# Gallus gallus ATP6V0C V-type proton ATPase proteolipid subunit [Q5ZJ19]

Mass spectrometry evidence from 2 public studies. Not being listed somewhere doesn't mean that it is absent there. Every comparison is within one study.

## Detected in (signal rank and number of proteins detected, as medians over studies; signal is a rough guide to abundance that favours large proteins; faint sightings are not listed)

chondrogenic micromass culture: #1500 of 5900 (1 study)
brain: #2900 of 6300 (1 study)

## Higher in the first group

chondrogenic micromass cultures from chicken embryonic limb bud chondroprogenitor cells | day 15 vs day 1 of chondrogenic culture | 4.9-fold (n=3)
chondrogenic micromass cultures from chicken embryonic limb bud chondroprogenitor cells | day 6 vs day 1 of chondrogenic culture | 2.1-fold (n=3)